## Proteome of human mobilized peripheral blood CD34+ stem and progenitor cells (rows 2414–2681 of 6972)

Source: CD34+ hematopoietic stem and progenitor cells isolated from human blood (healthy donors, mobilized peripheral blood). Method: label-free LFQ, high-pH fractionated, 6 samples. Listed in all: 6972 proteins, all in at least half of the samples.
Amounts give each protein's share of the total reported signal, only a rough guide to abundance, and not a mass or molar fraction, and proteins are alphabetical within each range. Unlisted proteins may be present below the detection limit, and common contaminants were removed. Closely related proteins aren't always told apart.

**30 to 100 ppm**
  ACSL3 – Fatty acid CoA ligase Acsl3
  ADAM10 – Disintegrin and metalloproteinase domain-containing protein 10
  ADGRE5 – Adhesion G protein-coupled receptor E5
  ADISSP – Adipose-secreted signaling protein
  ADPGK – ADP-dependent glucokinase
  AKAP17A – A-kinase anchor protein 17A
  ALDH3A2 – Aldehyde dehydrogenase family 3 member A2
  ANKLE2 – Ankyrin repeat and LEM domain-containing protein 2
  ANKRD28 – Serine/threonine-protein phosphatase 6 regulatory ankyrin repeat subunit A
  AP3S1 – AP-3 complex subunit sigma-1
  APOL2 – Apolipoprotein L2
  APOOL – MICOS complex subunit MIC27
  ARF4 – ADP-ribosylation factor 4
  ARFGAP3 – ADP-ribosylation factor GTPase-activating protein 3
  ARHGAP30 – Rho GTPase-activating protein 30
  ARHGAP9 – Rho GTPase-activating protein 9
  ASH1L – Histone-lysine N-methyltransferase ASH1L
  ASPSCR1 – Tether containing UBX domain for GLUT4
  ATG7 – Ubiquitin-like modifier-activating enzyme ATG7
  ATXN2 – Ataxin-2
  BABAM2 – BRISC and BRCA1-A complex member 2
  BAG2 – BAG family molecular chaperone regulator 2
  BAG5 – BAG family molecular chaperone regulator 5
  BAZ1A – Bromodomain adjacent to zinc finger domain protein 1A
  BCAT1 – Branched-chain-amino-acid aminotransferase, cytosolic
  BDH1 – D-beta-hydroxybutyrate dehydrogenase, mitochondrial
  BICD2 – Protein bicaudal D homolog 2
  BIN1 – Myc box-dependent-interacting protein 1
  BLOC1S5 – Biogenesis of lysosome-related organelles complex 1 subunit 5
  BYSL – Bystin
  CAMK1D – Calcium/calmodulin-dependent protein kinase type 1D
  CARM1 – Histone-arginine methyltransferase CARM1
  CD2BP2 – CD2 antigen cytoplasmic tail-binding protein 2
  CDK5 – Cyclin-dependent kinase 5
  CDYL – Chromodomain Y-like protein
  CHTF18 – Chromosome transmission fidelity protein 18 homolog
  CNOT10 – CCR4-NOT transcription complex subunit 10
  COA6 – Cytochrome c oxidase assembly factor 6 homolog
  COA7 – Cytochrome c oxidase assembly factor 7
  COQ5 – 2-methoxy-6-polyprenyl-1,4-benzoquinol methylase, mitochondrial
  COX17 – Cytochrome c oxidase copper chaperone
  CPPED1 – Serine/threonine-protein phosphatase CPPED1
  CSNK2A2 – Casein kinase II subunit alpha'
  CTSA – Lysosomal protective protein
  CTSH – Pro-cathepsin H
  DBR1 – Lariat debranching enzyme
  DCTN4 – Dynactin subunit 4
  DDB2 – DNA damage-binding protein 2
  DDI2 – Protein DDI1 homolog 2
  DDX20 – Probable ATP-dependent RNA helicase DDX20
  DDX41 – Probable ATP-dependent RNA helicase DDX41
  DDX47 – Probable ATP-dependent RNA helicase DDX47
  DDX52 – Probable ATP-dependent RNA helicase DDX52
  DDX60 – Probable ATP-dependent RNA helicase DDX60
  DGKA – Diacylglycerol kinase alpha
  DHX16 – Pre-mRNA-splicing factor ATP-dependent RNA helicase DHX16
  DIAPH2 – Protein diaphanous homolog 2
  DIMT1 – Dimethyladenosine transferase
  DMXL2 – DmX-like protein 2
  DNAJA3 – DnaJ homolog subfamily A member 3, mitochondrial
  DNAJC10 – DnaJ homolog subfamily C member 10
  DRAP1 – Dr1-associated corepressor
  DYNLRB1 – Dynein light chain roadblock-type 1
  DYSF – Dysferlin
  EEF1E1 – Eukaryotic translation elongation factor 1 epsilon-1
  EHD4 – EH domain-containing protein 4
  EIF2D – Eukaryotic translation initiation factor 2D
  EML2 – Echinoderm microtubule-associated protein-like 2
  ERC1 – ELKS/Rab6-interacting/CAST family member 1
  EXOSC2 – Exosome complex component RRP4
  EXOSC3 – Exosome complex component RRP40
  EXOSC4 – Exosome complex component RRP41
  FAM76B – Protein FAM76B
  FLYWCH2 – FLYWCH family member 2
  FTO – Alpha-ketoglutarate-dependent dioxygenase FTO
  FYB1 – FYN-binding protein 1
  GABPB1 – GA-binding protein subunit beta-1
  GBF1 – Golgi-specific brefeldin A-resistance guanine nucleotide exchange factor 1
  GCC2 – GRIP and coiled-coil domain-containing protein 2
  GIMAP8 – GTPase IMAP family member 8
  GNAS – Guanine nucleotide-binding protein G(s) subunit alpha isoforms short
  GOT2 – Aspartate aminotransferase, mitochondrial
  GPALPP1 – GPALPP motifs-containing protein 1
  GPD1L – Glycerol-3-phosphate dehydrogenase 1-like protein
  GPS2 – G protein pathway suppressor 2
  GSE1 – Genetic suppressor element 1
  GTF2B – Transcription initiation factor IIB
  GUCY1A1 – Guanylate cyclase soluble subunit alpha-1
  HCK – Tyrosine-protein kinase HCK
  HDAC6 – Protein deacetylase HDAC6
  HDHD5 – Haloacid dehalogenase-like hydrolase domain-containing 5
  HLA-DRA – HLA class II histocompatibility antigen, DR alpha chain
  HLA-DRB1 – HLA class II histocompatibility antigen, DRB1 beta chain
  HMGN5 – High mobility group nucleosome-binding domain-containing protein 5
  HPF1 – Histone PARylation factor 1
  HSD17B8 – (3R)-3-hydroxyacyl-CoA dehydrogenase
  HSPBP1 – Hsp70-binding protein 1
  IDI1 – Isopentenyl-diphosphate Delta-isomerase 1
  IGHG1 – Immunoglobulin heavy constant gamma 1
  INPP4B – Inositol polyphosphate 4-phosphatase type II
  INPP5B – Type II inositol 1,4,5-trisphosphate 5-phosphatase
  ITGA2B – Integrin alpha-IIb
  ITGB3 – Integrin beta-3
  KPNA1 – Importin subunit alpha-5
  LACTB2 – Endoribonuclease LACTB2
  LIG1 – DNA ligase 1
  LPCAT2 – Lysophosphatidylcholine acyltransferase 2
  LRP1 – Prolow-density lipoprotein receptor-related protein 1
  LSG1 – Large subunit GTPase 1 homolog
  LSM12 – Protein LSM12
  LSM5 – U6 snRNA-associated Sm-like protein LSm5
  LTF – Lactotransferrin
  LZIC – Protein LZIC
  MAGED2 – Melanoma-associated antigen D2
  MAP2K3 – Dual specificity mitogen-activated protein kinase kinase 3
  MAP3K7 – Mitogen-activated protein kinase kinase kinase 7
  MAPKAPK3 – MAP kinase-activated protein kinase 3
  MAVS – Mitochondrial antiviral-signaling protein
  MED12 – Mediator of RNA polymerase II transcription subunit 12
  MESD – LRP chaperone MESD
  MFN2 – Mitofusin-2
  MIA2 – Melanoma inhibitory activity protein 2
  MIDEAS – Mitotic deacetylase-associated SANT domain protein
  MIOS – GATOR2 complex protein MIOS
  MLH1 – DNA mismatch repair protein Mlh1
  MMS19 – MMS19 nucleotide excision repair protein homolog
  MRPL38 – Large ribosomal subunit protein mL38
  MRPL43 – Large ribosomal subunit protein mL43
  MRPL44 – Large ribosomal subunit protein mL44
  MRPS22 – Small ribosomal subunit protein mS22
  MRPS9 – Small ribosomal subunit protein uS9m
  MSH3 – DNA mismatch repair protein Msh3
  MT-ATP8 – ATP synthase F(0) complex subunit 8
  MTX2 – Metaxin-2
  MVD – Diphosphomevalonate decarboxylase
  NCBP2 – Nuclear cap-binding protein subunit 2
  NCBP3 – Nuclear cap-binding protein subunit 3
  NDUFC2/NDUFC2-KCTD14 – NADH dehydrogenase [ubiquinone] 1 subunit C2
  NECAP2 – Adaptin ear-binding coat-associated protein 2
  NELFCD – Negative elongation factor C/D
  NFKB2 – Nuclear factor NF-kappa-B p100 subunit
  NFYC – Nuclear transcription factor Y subunit gamma
  NIF3L1 – NIF3-like protein 1
  NIN – Ninein
  NLRC3 – NLR family CARD domain-containing protein 3
  NME7 – Nucleoside diphosphate kinase homolog 7
  NOL11 – Nucleolar protein 11
  NOL7 – U3 small nucleolar RNA-associated protein NOL7
  NSDHL – Sterol-4-alpha-carboxylate 3-dehydrogenase, decarboxylating
  NUP160 – Nuclear pore complex protein Nup160
  OCIAD2 – OCIA domain-containing protein 2
  PAK1 – Serine/threonine-protein kinase PAK 1
  PARP4 – Protein mono-ADP-ribosyltransferase PARP4
  PARP9 – Protein mono-ADP-ribosyltransferase PARP9
  PCYT2 – Ethanolamine-phosphate cytidylyltransferase
  PDCD10 – Programmed cell death protein 10
  PDLIM7 – PDZ and LIM domain protein 7
  PF4 – Platelet factor 4
  PFKM – ATP-dependent 6-phosphofructokinase, muscle type
  PIK3C2B – Phosphatidylinositol 4-phosphate 3-kinase C2 domain-containing subunit beta
  PLEKHA2 – Pleckstrin homology domain-containing family A member 2
  PLOD3 – Multifunctional procollagen lysine hydroxylase and glycosyltransferase LH3
  POR – NADPH--cytochrome P450 reductase
  PPCS – Phosphopantothenate--cysteine ligase
  PPIL2 – RING-type E3 ubiquitin-protein ligase PPIL2
  PPP1R2/PPP1R2B – Protein phosphatase inhibitor 2
  PPP2R5D – Serine/threonine-protein phosphatase 2A 56 kDa regulatory subunit delta isoform
  PPP4C – Serine/threonine-protein phosphatase 4 catalytic subunit
  PQBP1 – Polyglutamine-binding protein 1
  PRCC – Proline-rich protein PRCC
  PSME3IP1 – PSME3-interacting protein
  PTGES2 – Prostaglandin E synthase 2
  PUM3 – Pumilio homolog 3
  QTRT2 – Queuine tRNA-ribosyltransferase accessory subunit 2
  RAB32 – Ras-related protein Rab-32
  RAB3D – Ras-related protein Rab-3D
  RABGAP1 – Rab GTPase-activating protein 1
  RAI1 – Retinoic acid-induced protein 1
  RBM19 – Probable RNA-binding protein 19
  RBM22 – Pre-mRNA-splicing factor RBM22
  RBM33 – RNA-binding protein 33
  RBM42 – RNA-binding protein 42
  RBM6 – RNA-binding protein 6
  RCOR3 – REST corepressor 3
  REEP5 – Receptor expression-enhancing protein 5
  RGS10 – Regulator of G-protein signaling 10
  RIPK1 – Receptor-interacting serine/threonine-protein kinase 1
  RNF2 – E3 ubiquitin-protein ligase RING2
  RPF2 – Ribosome production factor 2 homolog
  RPL39/RPL39P5 – Large ribosomal subunit protein eL39
  RPS6KA4 – Ribosomal protein S6 kinase alpha-4
  RSBN1L – Lysine-specific demethylase RSBN1L
  RTF2 – Replication termination factor 2
  RTN4 – Reticulon-4
  SAMD1 – Sterile alpha motif domain-containing protein 1
  SAP30BP – SAP30-binding protein
  SBNO1 – Protein strawberry notch homolog 1
  SEC62 – Translocation protein SEC62
  SEPTIN5 – Septin-5
  SETD1A – Histone-lysine N-methyltransferase SETD1A
  SETX – Probable helicase senataxin
  SH3GL1 – Endophilin-A2
  SH3GLB2 – Endophilin-B2
  SKAP2 – Src kinase-associated phosphoprotein 2
  SLAIN2 – SLAIN motif-containing protein 2
  SLC25A11 – Mitochondrial 2-oxoglutarate/malate carrier protein
  SLC25A13 – Electrogenic aspartate/glutamate antiporter SLC25A13, mitochondrial
  SLC4A1AP – Kanadaptin
  SLC4A2 – Anion exchange protein 2
  SMAD4 – Mothers against decapentaplegic homolog 4
  SMC5 – Structural maintenance of chromosomes protein 5
  SNTB1 – Beta-1-syntrophin
  SP3 – Transcription factor Sp3
  SPAST – Spastin
  SPTLC2 – Serine palmitoyltransferase 2
  SRBD1 – S1 RNA-binding domain-containing protein 1
  SREK1 – Splicing regulatory glutamine/lysine-rich protein 1
  STAG1 – Cohesin subunit SA-1
  STAM – Signal transducing adapter molecule 1
  STK38 – Serine/threonine-protein kinase 38
  STT3B – Dolichyl-diphosphooligosaccharide--protein glycosyltransferase subunit STT3B
  SUMF2 – Inactive C-alpha-formylglycine-generating enzyme 2
  SUPV3L1 – ATP-dependent RNA helicase SUPV3L1, mitochondrial
  SURF6 – Surfeit locus protein 6
  SVIL – Supervillin
  SYNE3 – Nesprin-3
  TACC1 – Transforming acidic coiled-coil-containing protein 1
  TACO1 – Translational activator of cytochrome c oxidase 1
  TAPBP – Tapasin
  TARS2 – Threonine--tRNA ligase, mitochondrial
  TBC1D13 – TBC1 domain family member 13
  TBXAS1 – Thromboxane-A synthase
  THBS1 – Thrombospondin-1
  THEMIS2 – Protein THEMIS2
  TIPRL – TIP41-like protein
  TLK2 – Serine/threonine-protein kinase tousled-like 2
  TOM1 – Target of Myb1 membrane trafficking protein
  TOMM40 – Mitochondrial import receptor subunit TOM40 homolog
  TPMT – Thiopurine S-methyltransferase
  TRIM24 – Transcription intermediary factor 1-alpha
  TRIM56 – E3 ubiquitin-protein ligase TRIM56
  TST – Thiosulfate sulfurtransferase
  TUBGCP3 – Gamma-tubulin complex component 3
  UACA – Uveal autoantigen with coiled-coil domains and ankyrin repeats
  UNK – RING finger protein unkempt homolog
  USP4 – Ubiquitin carboxyl-terminal hydrolase 4
  USP8 – Ubiquitin carboxyl-terminal hydrolase 8
  UTP3 – Something about silencing protein 10
  UTP4 – U3 small nucleolar RNA-associated protein 4 homolog
  VPS33B – Vacuolar protein sorting-associated protein 33B
  VWA5A – von Willebrand factor A domain-containing protein 5A
  VWA8 – von Willebrand factor A domain-containing protein 8
  WAC – WW domain-containing adapter protein with coiled-coil
  WASH3P/WASH2P – Putative WAS protein family homolog 3
  WDFY4 – WD repeat- and FYVE domain-containing protein 4
  WDR12 – Ribosome biogenesis protein WDR12
  WDR33 – pre-mRNA 3' end processing protein WDR33
  WDR91 – WD repeat-containing protein 91
  WRN – Bifunctional 3'-5' exonuclease/ATP-dependent helicase WRN
  XPC – DNA repair protein complementing XP-C cells
  XRN1 – 5'-3' exoribonuclease 1
  YTHDF3 – YTH domain-containing family protein 3
  ZC3H6 – Zinc finger CCCH domain-containing protein 6
  ZC3HAV1L – Zinc finger CCCH-type antiviral protein 1-like
  ZNF143 – Zinc finger protein 143
  ZNF512B – Zinc finger protein 512B
  ZNF574 – Zinc finger protein 574
  ZNF598 – E3 ubiquitin-protein ligase ZNF598